MOGS (Mannosyl-oligosaccharide glucosidase) in Sus scrofa

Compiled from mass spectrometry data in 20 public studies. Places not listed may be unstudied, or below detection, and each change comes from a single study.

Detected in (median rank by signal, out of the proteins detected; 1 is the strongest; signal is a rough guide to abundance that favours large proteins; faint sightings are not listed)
- anterior pituitary cells: #410 of 6400 (1 study)
- granulosa cells: #430 of 3700 (2 studies, 270 to 590)
- pancreas: #710 of 6500 (2 studies, 600 to 820)
- lung: #1000 of 6100 (1 study)
- pancreatic ductal organoids: #1300 of 8300 (1 study)
- liver: #920 of 3700 (2 studies, 770 to 1100)
- IPEC-J2 cells (Sus scrofa with Salmonella enterica): #750 of 2100 (1 study)
- endometrium: #1300 of 5100 (1 study)
- IPEC-J2 cells: #900 of 2000 (1 study)
- vocal fold: #810 of 1600 (1 study)
- proximal colon: #1300 of 3500 (1 study)
- kidney: #1300 of 3300 (1 study)
- distal colon: #1300 of 3200 (1 study)
- lung: #1800 of 4600 (1 study)
- breast: #1200 of 2200 (1 study)
- jejunum: #1600 of 3500 (1 study)
- stomach pylorus: #1600 of 3000 (1 study)
- cecum: #1700 of 3500 (1 study)
- ileum: #1700 of 3300 (1 study)
- left atrium: #2300 of 5200 (1 study)
- lung lower lobe: #1800 of 3200 (1 study)
- duodenum: #2000 of 3500 (1 study)
- lung upper lobe: #1800 of 2900 (1 study)
- right ventricle: #2400 of 5000 (1 study)
- right atrium: #2600 of 5200 (1 study)
- left ventricle: #2700 of 5000 (1 study)
- longissimus dorsi muscle: #3400 of 5100 (1 study)
- caudate nucleus: #3600 of 5100 (1 study)